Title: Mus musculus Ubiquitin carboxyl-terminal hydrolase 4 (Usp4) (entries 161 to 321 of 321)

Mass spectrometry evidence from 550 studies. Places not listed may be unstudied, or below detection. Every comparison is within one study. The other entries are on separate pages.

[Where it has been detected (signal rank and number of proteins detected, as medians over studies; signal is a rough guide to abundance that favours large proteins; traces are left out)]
  cortical cultures (Mus musculus with Human alphaherpesvirus 1)  rank 1900 of 4100 (1 study)
  primary myoblasts  rank 2200 of 5000 (2 studies, 1700 to 2600)
  NIH-3T3 cells  rank 2200 of 5300 (6 studies, 1600 to 3000)
  Pfa1 embryonic fibroblasts  rank 1600 of 2800 (1 study)
  small cell lung cancer cells  rank 2300 of 5700 (1 study)
  NCU10K cells  rank 1800 of 3600 (1 study)
  brain  rank 2400 of 6000 (28 studies, middle half 2000 to 3100)
  kidney  rank 2300 of 5700 (19 studies, middle half 2000 to 2900)
  mesangial cells  rank 1800 of 3500 (1 study)
  LM3 cells  rank 2400 of 5800 (1 study)
  spinal cord stem cell cultures  rank 2200 of 4900 (1 study)
  thoracic aorta  rank 2800 of 7900 (1 study)
  intestine  rank 2700 of 7600 (3 studies, 2700 to 3400)
  naive CD8+ T cells  rank 2200 of 4700 (2 studies, 1700 to 2600)
  reprogrammed hepatocytes  rank 2000 of 3800 (1 study)
  gastrocnemius muscle  rank 2000 of 4100 (3 studies, 1500 to 2200)
  cortical cultures  rank 2100 of 4200 (1 study)
  striatum  rank 2700 of 7200 (4 studies, 2200 to 3800)
  gonadal adipose tissue  rank 2600 of 6400 (1 study)
  MII oocytes  rank 2300 of 5200 (3 studies, 1400 to 2800)
  back skin  rank 1900 of 3600 (1 study)
  quadriceps muscle  rank 2100 of 4000 (3 studies, 1400 to 2300)
  alveolar macrophages  rank 2100 of 4000 (1 study)
  BV-2 cells  rank 2600 of 6200 (3 studies, 1800 to 2700)
  aorta  rank 2100 of 4000 (2 studies, 1900 to 2300)
  epididymal white adipose tissue  rank 2300 of 4800 (3 studies, 1800 to 3400)
  bone marrow inflammatory monocytes  rank 2700 of 6700 (1 study)
  activated T cells  rank 1600 of 2300 (1 study)
  heart  rank 2200 of 4400 (21 studies, middle half 1700 to 2500)
  Hoxb8 progenitor cells  rank 2300 of 4800 (1 study)
  left atrium  rank 2400 of 5300 (2 studies, 2400 to 2500)
  blood myeloid cells  rank 2600 of 6000 (1 study)
  jejunum  rank 2500 of 5400 (3 studies, 2200 to 2500)
  cerebellum  rank 2700 of 6300 (6 studies, 1900 to 3500)
  Hoxb8-derived neutrophils  rank 2100 of 3900 (1 study)
  muscle stem cells  rank 2600 of 5900 (2 studies, 2000 to 3200)
  subcutaneous adipose tissue  rank 2700 of 6200 (2 studies, 2400 to 2900)
  bone marrow-derived dendritic cells (Mus musculus with Murine coronavirus)  rank 1700 of 2600 (1 study)
  bone marrow-derived dendritic cells  rank 1900 of 3200 (1 study)
  right atrium  rank 2500 of 5500 (2 studies, 2500 to 2600)
  spinal cord macrophages  rank 3100 of 8400 (1 study)
  pancreatic islets  rank 2900 of 7200 (4 studies, 2700 to 3600)
  cecum  rank 2300 of 4200 (1 study)
  cortico-hippocampal neurons  rank 2100 of 3800 (1 study)
  small intestine  rank 2700 of 6000 (2 studies, 2600 to 2800)
  visceral adipose tissue  rank 2800 of 6400 (2 studies, 2500 to 3100)
  microglia  rank 2800 of 6100 (8 studies, middle half 2500 to 3200)
  tibialis anterior muscle  rank 1900 of 3000 (1 study)
  hippocampus  rank 2500 of 5100 (24 studies, middle half 2100 to 3300)
  calvaria  rank 2400 of 4600 (1 study)
  cultured hippocampal neurons  rank 2400 of 4400 (1 study)
  left ventricle  rank 2500 of 4800 (5 studies, 1400 to 2700)
  colon epithelium (Mus musculus with Citrobacter rodentium)  rank 2900 of 6300 (1 study)
  hypothalamus  rank 2800 of 6200 (4 studies, 1700 to 4600)
  muscle-tendon junction  rank 2100 of 3400 (1 study)
  right ventricle  rank 2500 of 4900 (3 studies, 2000 to 2700)
  forepaw  rank 2100 of 3500 (1 study)
  C2C12 myotubes  rank 2300 of 3800 (3 studies, 2200 to 2700)
  MIN6 cells  rank 2800 of 5600 (2 studies, 1600 to 4000)
  3T3-L1 adipocytes  rank 2000 of 3000 (1 study)
  prefrontal cortex  rank 2800 of 5600 (4 studies, 2200 to 3200)
  intestinal epithelial cells  rank 3200 of 7300 (1 study)
  AML12 cells  rank 2400 of 4100 (3 studies, 1900 to 2800)
  mIMCD-3 cells  rank 2700 of 5100 (2 studies, 2400 to 3000)
  GT1-7 cells  rank 2300 of 3700 (1 study)
  primary hepatocytes  rank 2600 of 4900 (2 studies, 2000 to 3300)
  fetal liver HSPCs  rank 2300 of 3800 (1 study)
  gonadal white adipocytes  rank 3300 of 7600 (1 study)
  late 1-cell embryo  rank 2800 of 5200 (2 studies, 2600 to 2900)
  brown adipose tissue  rank 2800 of 5300 (6 studies, 1200 to 3700)
  late 2-cell embryo  rank 2800 of 5200 (2 studies, 2800 to 2900)
  astrocytes  rank 3300 of 6800 (2 studies, 2800 to 3700)
  pluripotent stem cells  rank 3300 of 7000 (1 study)
  mast cells  rank 3200 of 6600 (1 study)
  lung adenocarcinoma cells  rank 3000 of 5500 (1 study)
  inhibitory forebrain neurons  rank 2500 of 3800 (1 study)
  Paneth cells  rank 2700 of 4600 (1 study)
  blastocyst  rank 2700 of 4400 (3 studies, 1800 to 3900)
  glomerulus  rank 2900 of 5100 (4 studies, 1700 to 4000)
  spermatocytes  rank 3400 of 7000 (1 study)
  BMA3.1A7 cells  rank 3100 of 5500 (1 study)
  subcutaneous white adipose tissue  rank 3200 of 5900 (2 studies, 3100 to 3300)
  splenic red pulp macrophages  rank 3300 of 6400 (1 study)
  Paneth cells (Mus musculus with Salmonella enterica)  rank 2800 of 4600 (1 study)
  pancreatic cancer cells  rank 3600 of 7100 (1 study)
  hepatoma cells  rank 4000 of 8600 (1 study)
  spinal cord  rank 3200 of 5400 (2 studies, 2300 to 4000)
  midbrain  rank 3100 of 5100 (1 study)
  J774A.1 cells  rank 3300 of 5900 (1 study)
  sciatic nerve  rank 3600 of 6700 (4 studies, 1500 to 3900)
  retina  rank 3000 of 4800 (7 studies, 1200 to 4000)
  dorsal root ganglion  rank 4100 of 8800 (2 studies, 3400 to 4900)
  kidney tubules  rank 3500 of 6100 (2 studies)
  dentate gyrus  rank 3100 of 4700 (1 study)
  Neuro-2a cells  rank 4000 of 7200 (2 studies, 3200 to 4700)
  MEF cells  rank 3500 of 5100 (1 study)
  pancreatic epithelial cells  rank 3600 of 5400 (1 study)

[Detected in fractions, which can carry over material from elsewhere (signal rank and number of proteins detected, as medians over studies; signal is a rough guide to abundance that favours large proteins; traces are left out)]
  gastrocnemius muscle, soluble fraction  rank 360 of 4300 (1 study)
  MH-S cells, extracellular vesicles  rank 690 of 4300 (1 study)
  bone marrow, cytoplasm  rank 1400 of 7300 (1 study)
  heart left ventricle, soluble fraction  rank 1100 of 3800 (1 study)
  liver, cytoplasm  rank 1500 of 6600 (1 study)
  C2C12 cells, cytoplasm  rank 1700 of 6900 (1 study)
  embryonic stem cells, chromatin  rank 2300 of 7900 (1 study)
  cerebral cortex, synaptoneurosomes  rank 2600 of 8600 (1 study)

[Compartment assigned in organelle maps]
  cytosol  E14TG2a cells
  actin-binding proteins  cortical neurons
  cytoplasm  liver

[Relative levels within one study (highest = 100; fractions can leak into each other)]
  thymus 100, spleen 54, lung 24
  MII oocytes 100, late 1-cell embryo 82, late 2-cell embryo 68, 4-cell embryo 53, down to morula 44
  paw skin 100, dorsal spinal cord 33, sciatic nerve 29, dorsal root ganglion 21
  fractions of neural stem cells: cytosol 100, whole 55, nucleus 17

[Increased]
  Lactobacillus reuteri lysate vs untreated, day 8 of differentiation [3T3-L1 adipocytes differentiated in culture]: 1.6x (n=4)
  CD3/CD28 stimulation for 48 h vs not stimulated, Foxk1 knockout [CD8+ T cells from wild-type mice]: 1.7x (n=4)
  day 3 vs day 0 of reprogramming, wild-type [mouse embryonic fibroblasts and early iPSC colonies during reprogramming with Yamanaka factors]: 1.5x (n=3)
  day 3 vs day 0 of reprogramming, CYLD-deficient [mouse embryonic fibroblasts and early iPSC colonies during reprogramming with Yamanaka factors]: 1.8x (n=3)
  medium from Atg7 knockout adipocytes vs medium from wild type adipocytes, both on high-fat diet [medium conditioned for 24 h by gonadal white adipose tissue adipocytes from high-fat-diet-fed mice]: 1.5x (n=4)
  ethanol vs untreated, in wild-type cells [mouse kidney medullary (KM) cells]: 2.4x (n=3)
  ethanol vs untreated, in Bbs4 knockout cells [mouse kidney medullary (KM) cells]: 2.2x (n=3)
  hepatocyte-specific Atg7 knockout vs control [cytoplasmic fraction of livers from 3-month-old C57BL/6 mice]: 1.6x
  32 °C vs 37 °C, both in 350 mOsm/l medium [quiescent primary lung fibroblasts from mice, grown to confluence in culture]: 1.4x (n=2)
  24 h activation with anti-CD3/CD28 vs resting, young mice [naive CD4+ T cells purified from spleens of mice]: 6.1x (n=3)
  valinomycin with oleic acid vs valinomycin alone [mouse NIH-3T3 fibroblasts]: quantified only in Valinomycin + oleic acid (n=3)
  Ube2h conditional knockout vs wild type [sorted blood reticulocytes of mice]: 1.7x (n=3)
  Ube2h conditional knockout (Vav1-Cre) vs wild type [sorted blood reticulocytes of mice]: 1.5x (n=3)
  Maea conditional knockout (Vav1-Cre) vs wild type [sorted blood reticulocytes of mice]: 1.5x (n=2)
  zygotene vs leptotene spermatocytes [sorted male germ cells from mouse testis]: 1.6x (n=3)
  early pachytene vs zygotene spermatocytes [sorted male germ cells from mouse testis]: 2.2x (n=3)

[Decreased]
  blastocyst vs full-grown oocyte [blastocysts from C57BL/6J female x PWK/PhJ male mice, cultured in vitro from 8-cell embryos vs full-grown oocytes of C57BL/6J female mice]: 1.7x (n=2)
  sorafenib vs DMSO [C2C12 mouse myotubes]: 1.8x (n=3)
  DSS colitis day 80 vs healthy [decellularized extracellular matrix of colon from mice]: 1.8x (n=5)
  wild-type C. rodentium-attached cells (6 dpi) vs uninfected [EpCAM+ colonic epithelial cells sorted from distal colon of C57BL/6 mice]: 2.2x (n=3)
  CRM12 C. rodentium-attached cells (6 dpi) vs uninfected [EpCAM+ colonic epithelial cells sorted from distal colon of C57BL/6 mice]: 2.3x (n=3)
  C. rodentium-attached vs non-attached cells, wild-type infection at 6 dpi [EpCAM+ colonic epithelial cells sorted from distal colon of C57BL/6 mice]: 1.6x (n=3)
  C. rodentium-attached vs non-attached cells, CRM12 infection at 6 dpi [EpCAM+ colonic epithelial cells sorted from distal colon of C57BL/6 mice]: 1.7x (n=3)
  AAV wild-type Rbm20 vs PBS, in wild-type mice [hearts of mice]: 1.3x (n=4)
  osmotic stress (sucrose 450 mosm/L, 24 h) vs control medium, both mock transfected [mouse embryonic fibroblast (MEF) cells]: 3.9x (n=5)
  valinomycin vs vehicle [mouse NIH-3T3 fibroblasts]: quantified only in DMSO control (n=3)
  postnatal day 15 vs day 10 [oocytes isolated from mouse ovaries]: 1.7x (n=6)
  Mov10l1 conditional knockout vs littermate control [testes of adult mice]: 1.5x (n=5)

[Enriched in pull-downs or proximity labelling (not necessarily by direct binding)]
  BirA*-LSD1 pull-down vs BirA*-NLS, retinoic acid for 66 h [streptavidin pull-downs from mouse embryonic stem cells stably expressing BirA* fusion proteins]: 2.2x (n=4)
  Anxa1-Cre APEX2 pull-down vs Cre-negative control, Lrrk2 G2019S vehicle [streptavidin pull-downs of APEX2-biotinylated proteins from the striatum of adult mice with Anxa1-Cre-targeted dopamine axons]: quantified only in G2019S vehicle (n=3)

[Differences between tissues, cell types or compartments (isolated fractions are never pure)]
  MoVes vs large EVs [extracellular vesicles from mouse 4T1 breast cancer cells]: 4.6x lower (n=3)
  dorsal spinal cord vs dorsal root ganglia [Mus musculus]: 1.6x higher (n=6)
  liver vs brain [Mus musculus]: 1.3x higher (n=2)
  liver vs brain [Mus musculus]: 1.5x higher (n=2)
  nucleus vs whole cell input [mouse neural stem cells]: 3.3x lower (n=4)
  nucleus vs cytosol [mouse neural stem cells]: 6.1x lower (n=4)
  outer nuclear layer vs photoreceptor segments, in control mice [Mus musculus]: 1.5x higher (n=6)
  exosomes vs parental cell lysate [Mus musculus T-cell blasts]: 130x lower (n=3)
  TIS vs parental cell lysate [Mus musculus T-cell blasts]: 37x lower (n=3)
  exosomes vs parental cell lysate [Mus musculus T-cell blasts]: 1.6x lower (n=3)
  thymus vs spleen [Mus musculus]: 1.5x higher (n=3)

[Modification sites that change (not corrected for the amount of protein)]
  S642 phosphorylation (P35123): etoposide (0.5 µM, 4 h) vs untreated [mouse embryonic stem cells grown in SILAC medium]: 1.9x higher (n=2)
  S680 phosphorylation (P35123): JAK2 V617F vs wild-type JAK2, both untreated [mouse Ba/F3 pro-B cells expressing JAK2]: 1.7x higher (n=4)
  S680 phosphorylation (P35123): EPO vs untreated, wild-type JAK2 [mouse Ba/F3 pro-B cells expressing JAK2]: 1.7x lower (n=4)
  S680 phosphorylation (P35123): ruxolitinib and EPO vs EPO alone, wild-type JAK2 [mouse Ba/F3 pro-B cells expressing JAK2]: 2.2x higher (n=4)
  S680 phosphorylation (P35123): 72 h of epiblast-like cell induction vs untreated [mouse embryonic stem cells (E14TG2a) differentiated towards epiblast-like cells]: 2.8x lower (n=4)
  S680 phosphorylation (P35123): day 3 vs day 1 after plating, Erk1 R84H [mouse NIH3T3 cell clones stably expressing human Erk1]: 2.2x higher (n=3)
  S680 phosphorylation (P35123): BVD-523 vs no inhibitor, Erk1 R84S, day 3 [mouse NIH3T3 cell clones stably expressing human Erk1]: 3.6x higher (n=3)
  S7 phosphorylation (P35123): pilocarpine-induced status epilepticus vs mock treatment, both 4 h after, diazepam given to both [hippocampus of adult male C57BL/6N mice]: 1.5x higher (n=4)